## Proteome of whole wild-type Arabidopsis thaliana Col-0 plants grown with a normal nitrogen supply [1-232 of 6519]

Whole Arabidopsis thaliana Col-0 wild-type plants were grown with sufficient nitrogen and their total protein was measured. They are the unstarved reference for experiments on how autophagy supports nitrogen recycling.

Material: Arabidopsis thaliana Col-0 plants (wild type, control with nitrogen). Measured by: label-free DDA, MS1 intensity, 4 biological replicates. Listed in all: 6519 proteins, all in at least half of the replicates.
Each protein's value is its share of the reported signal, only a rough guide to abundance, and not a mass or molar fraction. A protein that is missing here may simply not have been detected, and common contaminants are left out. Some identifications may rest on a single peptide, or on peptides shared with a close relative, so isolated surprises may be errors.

| symbol | protein | abundance (ppm) |
| --- | --- | --- |
| rbcL | Ribulose bisphosphate carboxylase large chain | 66000 |
| RBCS-1A | Ribulose bisphosphate carboxylase small subunit 1A, chloroplastic | 36000 |
| MS1 | 5-methyltetrahydropteroyltriglutamate--homocysteine methyltransferase 1 | 18000 |
| GAPC2 | Glyceraldehyde-3-phosphate dehydrogenase GAPC2, cytosolic | 17000 |
| At1g07940 | Elongation factor 1-alpha | 12000 |
| CAT3 | Catalase-3 | 8500 |
| RBCS-2B | Ribulose bisphosphate carboxylase small subunit 2B, chloroplastic | 7700 |
| RCA | Ribulose bisphosphate carboxylase/oxygenase activase, chloroplastic | 7200 |
| LOS1 | Elongation factor 2 | 7200 |
| FBA8 | Fructose-bisphosphate aldolase 8, cytosolic | 6400 |
| SAHH1 | Adenosylhomocysteinase 1 | 6300 |
| TKL-1 | Transketolase-1, chloroplastic | 6200 |
| ENO2 | Bifunctional enolase 2/transcriptional activator | 6100 |
| HSP70-1 | Heat shock 70 kDa protein 1 | 5500 |
| CPN60A1 | Chaperonin 60 subunit alpha 1, chloroplastic | 5100 |
| HSP90-3 | Heat shock protein 90-3 | 5100 |
| MDH1 | Malate dehydrogenase 1, cytoplasmic | 5000 |
| PGK1 | Phosphoglycerate kinase 1, chloroplastic | 5000 |
| At4g28706 | PfkB-like carbohydrate kinase family protein | 4600 |
| CICDH | Cytosolic isocitrate dehydrogenase [NADP] | 4600 |
| CPN60B2 | Chaperonin 60 subunit beta 2, chloroplastic | 4300 |
| CTIMC | Triosephosphate isomerase, cytosolic | 4300 |
| GLN2 | Glutamine synthetase, chloroplastic/mitochondrial | 4100 |
| TRX3 | Thioredoxin H3 | 3800 |
| GLT1 | Glutamate synthase 1 [NADH], chloroplastic | 3700 |
| GAPB | Glyceraldehyde-3-phosphate dehydrogenase GAPB, chloroplastic | 3600 |
| GAPA1 | Glyceraldehyde-3-phosphate dehydrogenase GAPA1, chloroplastic | 3600 |
| AT5G62700.1 | tubulin beta chain 3 | 3500 |
| BCA2 | Beta carbonic anhydrase 2, chloroplastic | 3500 |
| FBA2 | Fructose-bisphosphate aldolase 2, chloroplastic | 3500 |
| APX1 | L-ascorbate peroxidase 1, cytosolic | 3400 |
| GRF1 | 14-3-3-like protein GF14 chi | 3400 |
| GSTF2 | Glutathione S-transferase F2 | 3300 |
| At3g58610 | Ketol-acid reductoisomerase, chloroplastic | 3300 |
| METK4 | S-adenosylmethionine synthase 4 | 3200 |
| TUFA | Elongation factor Tu, chloroplastic | 3100 |
| AAC1 | ADP,ATP carrier protein 1, mitochondrial | 3000 |
| At5g08680 | ATP synthase subunit beta-3, mitochondrial | 2900 |
| GSTF9 | Glutathione S-transferase F9 | 2900 |
| CLPC1 | Chaperone protein ClpC1, chloroplastic | 2800 |
| CPN20 | 20 kDa chaperonin, chloroplastic | 2800 |
| NAI2 | TSA1-like protein | 2800 |
| ARP1 | Large ribosomal subunit protein uL3z | 2800 |
| HSP90-5 | Heat shock protein 90-5, chloroplastic | 2700 |
| RPS4B | Small ribosomal subunit protein eS4y | 2700 |
| HSP70-6 | Heat shock 70 kDa protein 6, chloroplastic | 2600 |
| At1g04820 | TORTIFOLIA 2, tubulin alpha-4 chain | 2600 |
| GLU1 | Ferredoxin-dependent glutamate synthase 1, chloroplastic/mitochondrial | 2600 |
| TGG1 | Myrosinase 1 | 2600 |
| ASP2 | Aspartate aminotransferase, cytoplasmic isozyme 1 | 2500 |
| PGK3 | Phosphoglycerate kinase 3, cytosolic | 2500 |
| RPSaA | Small ribosomal subunit protein uS2z | 2500 |
| RPL4A | Large ribosomal subunit protein uL4z | 2400 |
| atpB | ATP synthase subunit beta, chloroplastic | 2400 |
| CYP20-3 | Peptidyl-prolyl cis-trans isomerase CYP20-3, chloroplastic | 2400 |
| RPL7B | Large ribosomal subunit protein uL30y | 2400 |
| RPS18A | Small ribosomal subunit protein uS13z/uS13y/uS13x | 2400 |
| VHA-A | V-type proton ATPase catalytic subunit A | 2400 |
| MDAR5 | Monodehydroascorbate reductase, chloroplastic/mitochondrial | 2400 |
| PSBO2 | Oxygen-evolving enhancer protein 1-2, chloroplastic | 2200 |
| ACO1 | Aconitate hydratase 1 | 2200 |
| MLP329 | MLP-like protein 329 | 2200 |
| RPS3A | Small ribosomal subunit protein uS3z | 2200 |
| RACK1A | Small ribosomal subunit protein RACK1z | 2200 |
| NSP4 | Thiohydroximate-O-sulfate sulfur/sulfate-lyase (nitrile-forming) NSP4 | 2100 |
| ADK1 | Adenosine kinase 1 | 2100 |
| RPL18AB | Large ribosomal subunit protein eL20y | 2100 |
| EIF4A1 | Eukaryotic initiation factor 4A-1 | 2100 |
| RPL9B | Large ribosomal subunit protein uL6z/uL6y | 2100 |
| GLO2 | Glycolate oxidase 2 | 2100 |
| At1g57720 | Probable elongation factor 1-gamma 2 | 2100 |
| RPS9B | Small ribosomal subunit protein uS4z | 2100 |
| RPL7AB | Large ribosomal subunit protein eL8y | 2100 |
| ACT2 | Actin-2 | 2100 |
| CHC1 | Clathrin heavy chain 1 | 2000 |
| RPS8A | Small ribosomal subunit protein eS8z | 2000 |
| ANN1 | Annexin D1 | 2000 |
| PGM1 | 2,3-bisphosphoglycerate-independent phosphoglycerate mutase 1 | 2000 |
| BAS1 | 2-Cys peroxiredoxin BAS1, chloroplastic | 1900 |
| BIP2 | Heat shock 70 kDa protein BIP2 | 1900 |
| atpA | ATP synthase subunit alpha, chloroplastic | 1900 |
| RPS2C | Small ribosomal subunit protein uS5x | 1800 |
| OASA1 | Cysteine synthase 1 | 1800 |
| GSTF10 | Glutathione S-transferase F10 | 1800 |
| At2g33210 | Chaperonin CPN60-like 1, mitochondrial | 1800 |
| LHCB1.3 | Chlorophyll a-b binding protein 1, chloroplastic | 1800 |
| At1g53240 | Malate dehydrogenase 1, mitochondrial | 1700 |
| PGD3 | 6-phosphogluconate dehydrogenase, decarboxylating 3, chloroplastic | 1700 |
| At1g32060 | Phosphoribulokinase, chloroplastic | 1700 |
| RGP2 | UDP-arabinopyranose mutase 2 | 1600 |
| NIT1 | Nitrilase 1 | 1600 |
| At1g30230 | Elongation factor 1-delta 1 | 1600 |
| CYSC1 | Bifunctional L-3-cyanoalanine synthase/cysteine synthase C1, mitochondrial | 1600 |
| NDK1 | Nucleoside diphosphate kinase 1 | 1600 |
| ACT7 | Actin-7 | 1600 |
| UGP2 | UTP--glucose-1-phosphate uridylyltransferase 2 | 1600 |
| SHM4 | Serine hydroxymethyltransferase 4 | 1600 |
| NIR1 | Ferredoxin--nitrite reductase, chloroplastic | 1600 |
| RPL12A | Large ribosomal subunit protein uL11z | 1600 |
| RPS5B | Small ribosomal subunit protein uS7y | 1500 |
| RPL8A | Large ribosomal subunit protein uL2z | 1500 |
| RPL15A | Large ribosomal subunit protein eL15z | 1500 |
| GDH2 | Glutamate dehydrogenase 2 | 1500 |
| RPL5A | Large ribosomal subunit protein uL18z | 1500 |
| PSBQ1 | Oxygen-evolving enhancer protein 3-1, chloroplastic | 1500 |
| CYP18-4 | Peptidyl-prolyl cis-trans isomerase CYP18-4 | 1500 |
| RPP2B | Large ribosomal subunit protein P2y | 1500 |
| RPS13A | Small ribosomal subunit protein uS15z | 1500 |
| MDAR1 | Monodehydroascorbate reductase 1, peroxisomal | 1500 |
| PSBP1 | Oxygen-evolving enhancer protein 2-1, chloroplastic | 1500 |
| GRF10 | 14-3-3-like protein GF14 epsilon | 1500 |
| RPL18C | Large ribosomal subunit protein eL18x | 1500 |
| RPL11A | Large ribosomal subunit protein uL5z | 1500 |
| RPL6C | Large ribosomal subunit protein eL6x | 1400 |
| At4g23670 | Bet v I/Major latex protein domain-containing protein | 1400 |
| GPX2 | Probable glutathione peroxidase 2 | 1400 |
| CDC48A | Cell division control protein 48 homolog A | 1400 |
| GSTU20 | Glutathione S-transferase U20 | 1400 |
| At1g52810 | 2-oxoglutarate (2OG) and Fe(II)-dependent oxygenase superfamily protein | 1400 |
| At2g07698 | ATP synthase subunit alpha, mitochondrial | 1400 |
| RPL14B | Large ribosomal subunit protein eL14y | 1400 |
| At3g19508 | LYR motif-containing protein At3g19508 | 1400 |
| CARB | Carbamoyl phosphate synthase arginine-specific large chain, chloroplastic | 1400 |
| RAN1 | GTP-binding nuclear protein Ran-1 | 1400 |
| ASP5 | Aspartate aminotransferase, chloroplastic | 1400 |
| RPP0B | Large ribosomal subunit protein uL10y | 1400 |
| HSP70-14 | Heat shock 70 kDa protein 14 | 1400 |
| RPS27AB | Ubiquitin-ribosomal protein eS31y fusion protein | 1300 |
| FBA6 | Fructose-bisphosphate aldolase 6, cytosolic | 1300 |
| HSP70-9 | Heat shock 70 kDa protein 9, mitochondrial | 1300 |
| GSTU1 | Glutathione S-transferase U1 | 1300 |
| MTHFR1 | Methylenetetrahydrofolate reductase (NADH) 1 | 1300 |
| AAE3 | Oxalate--CoA ligase | 1300 |
| RPS3AA | Small ribosomal subunit protein eS1z | 1300 |
| RPS16A | Small ribosomal subunit protein uS9z | 1300 |
| RPL13B | Large ribosomal subunit protein eL13z | 1300 |
| LAP1 | Leucine aminopeptidase 1 | 1300 |
| At3g47520 | Malate dehydrogenase, chloroplastic | 1300 |
| PPC3 | Phosphoenolpyruvate carboxylase 3 | 1300 |
| PLDALPHA1 | Phospholipase D alpha 1 | 1300 |
| GGAT1 | Glutamate--glyoxylate aminotransferase 1 | 1300 |
| RPS6B | Small ribosomal subunit protein eS6y | 1300 |
| ACO2 | 1-aminocyclopropane-1-carboxylate oxidase 2 | 1300 |
| GSTU19 | Glutathione S-transferase U19 | 1300 |
| PETs | Polyprotein of EF-Ts, chloroplastic | 1300 |
| RBG8 | Glycine-rich RNA-binding protein 8 | 1300 |
| GLDP1 | Glycine dehydrogenase (decarboxylating) 1, mitochondrial | 1300 |
| HSP90-7 | Endoplasmin homolog | 1300 |
| MLP34 | MLP-like protein 34 | 1200 |
| At3g55800 | Sedoheptulose-1,7-bisphosphatase, chloroplastic | 1200 |
| ADH2 | Alcohol dehydrogenase class-3 | 1200 |
| GDCST | Aminomethyltransferase, mitochondrial | 1200 |
| RPS15AA | Small ribosomal subunit protein uS8z/uS8w | 1200 |
| PAB8 | Polyadenylate-binding protein 8 | 1200 |
| AT5G13420.1 | Glc-hypersensitive mutant 2, transaldolase 2 | 1200 |
| TCTP1 | Translationally-controlled tumor protein 1 | 1200 |
| RH3 | DEAD-box ATP-dependent RNA helicase 3, chloroplastic | 1200 |
| At2g31390 | Probable fructokinase-1 | 1200 |
| FSD1 | Superoxide dismutase [Fe] 1, chloroplastic | 1200 |
| PER34 | Peroxidase 34 | 1100 |
| PDIL1-1 | Protein disulfide isomerase-like 1-1 | 1100 |
| RPI3 | Probable ribose-5-phosphate isomerase 3, chloroplastic | 1100 |
| VHA-B1 | V-type proton ATPase subunit B1 | 1100 |
| RPS7C | Small ribosomal subunit protein eS7x | 1100 |
| At5g19510 | Elongation factor 1-beta 2 | 1100 |
| THI1 | Thiamine thiazole synthase, chloroplastic | 1100 |
| GSA2 | Glutamate-1-semialdehyde 2,1-aminomutase 2, chloroplastic | 1100 |
| RPS19A | Small ribosomal subunit protein eS19z | 1100 |
| PRXIIE | Peroxiredoxin-2E, chloroplastic | 1100 |
| CSP41B | Chloroplast stem-loop binding protein of 41 kDa b, chloroplastic | 1100 |
| GSTF8 | Glutathione S-transferase F8, chloroplastic | 1100 |
| CYP19-1 | Peptidyl-prolyl cis-trans isomerase CYP19-1 | 1100 |
| DHAR1 | Glutathione S-transferase DHAR1, mitochondrial | 1100 |
| TSN2 | Ribonuclease TUDOR 2 | 1100 |
| PREP1 | Presequence protease 1, chloroplastic/mitochondrial | 1100 |
| METK3 | S-adenosylmethionine synthase 3 | 1100 |
| FDH1 | Formate dehydrogenase, chloroplastic/mitochondrial | 1100 |
| At2g20420 | Succinate--CoA ligase [ADP-forming] subunit beta, mitochondrial | 1100 |
| At1g29880 | Glycine--tRNA ligase, mitochondrial 1 | 1100 |
| At1g23190 | Probable phosphoglucomutase, cytoplasmic 1 | 1100 |
| RPL23A | Large ribosomal subunit protein uL14x/uL14z/uL14y | 1100 |
| NADP-ME2 | NADP-dependent malic enzyme 2 | 1100 |
| SIR | Assimilatory sulfite reductase (ferredoxin), chloroplastic | 1000 |
| HEMC | Porphobilinogen deaminase, chloroplastic | 1000 |
| CYP18-3 | Peptidyl-prolyl cis-trans isomerase CYP18-3 | 1000 |
| PGDH1 | D-3-phosphoglycerate dehydrogenase 1, chloroplastic | 1000 |
| DRT112 | Plastocyanin major isoform, chloroplastic | 1000 |
| ASP1 | Aspartate aminotransferase, mitochondrial | 1000 |
| CHLI1 | Magnesium-chelatase subunit ChlI-1, chloroplastic | 1000 |
| NSP1 | Thiohydroximate-O-sulfate sulfur/sulfate-lyase (nitrile-forming) NSP1 | 1000 |
| At3g52990 | Pyruvate kinase | 1000 |
| PTEN2A | Phosphatidylinositol 3,4,5-trisphosphate 3-phosphatase and protein-tyrosine-phosphatase PTEN2A | 1000 |
| CPEFG | Elongation factor G, chloroplastic | 1000 |
| TGG2 | Myrosinase 2 | 990 |
| RPL22B | Large ribosomal subunit protein eL22z | 990 |
| GAPC1 | Glyceraldehyde-3-phosphate dehydrogenase GAPC1, cytosolic | 990 |
| RPL13AA | Large ribosomal subunit protein uL13z | 990 |
| GLX1 | Lactoylglutathione lyase GLX1 | 980 |
| ANN2 | Annexin D2 | 980 |
| RPS12C | Small ribosomal subunit protein eS12y | 980 |
| RPL10C | Large ribosomal subunit protein uL16x | 980 |
| CP31A | 31 kDa ribonucleoprotein, chloroplastic | 960 |
| RPL27B | Large ribosomal subunit protein eL27y | 940 |
| RPS17B | Small ribosomal subunit protein eS17y | 930 |
| PER32 | Peroxidase 32 | 930 |
| UBA1 | Ubiquitin-activating enzyme E1 1 | 920 |
| RPL17A | Large ribosomal subunit protein uL22z | 910 |
| PPA6 | Soluble inorganic pyrophosphatase 6, chloroplastic | 910 |
| At3g12390 | Nascent polypeptide-associated complex subunit alpha-like protein 1 | 910 |
| APM1 | Aminopeptidase M1 | 900 |
| COR47 | Dehydrin COR47 | 900 |
| GSH1 | Glutamate--cysteine ligase, chloroplastic | 890 |
| PSBQ2 | Oxygen-evolving enhancer protein 3-2, chloroplastic | 890 |
| BCA1 | Beta carbonic anhydrase 1, chloroplastic | 880 |
| OASB | Cysteine synthase, chloroplastic/chromoplastic | 870 |
| NDPK3 | Nucleoside diphosphate kinase III, chloroplastic/mitochondrial | 870 |
| RPL4D | Large ribosomal subunit protein uL4y | 870 |
| CAC2 | Biotin carboxylase, chloroplastic | 860 |
| ASN2 | Asparagine synthetase [glutamine-hydrolyzing] 2 | 860 |
| LOX2 | Lipoxygenase 2, chloroplastic | 850 |
| IIL1 | 3-isopropylmalate dehydratase large subunit, chloroplastic | 850 |
| MLP423 | MLP-like protein 423 | 850 |
| At1g78850 | EP1-like glycoprotein 3 | 850 |
| FBA1 | Fructose-bisphosphate aldolase 1, chloroplastic | 840 |
| RPL27AB | Large ribosomal subunit protein uL15y | 840 |
| YchF1 | Obg-like ATPase 1 | 840 |
| OMT1 | Flavone 3'-O-methyltransferase 1 | 820 |
| RPS20B | Small ribosomal subunit protein uS10y | 820 |
| LHCB5 | Chlorophyll a-b binding protein CP26, chloroplastic | 820 |
| PBP1 | PYK10-binding protein 1 | 820 |
| CPX1 | Coproporphyrinogen-III oxidase 1, chloroplastic | 820 |
| RPL10AA | Large ribosomal subunit protein uL1z | 810 |

Rubisco large and small subunits dominate, followed by methionine synthase, cytosolic GAPC2 and elongation factor 1-alpha. The glucosinolate-hydrolysing myrosinase TGG1 also ranks near the top, a feature typical of Brassicaceae leaves.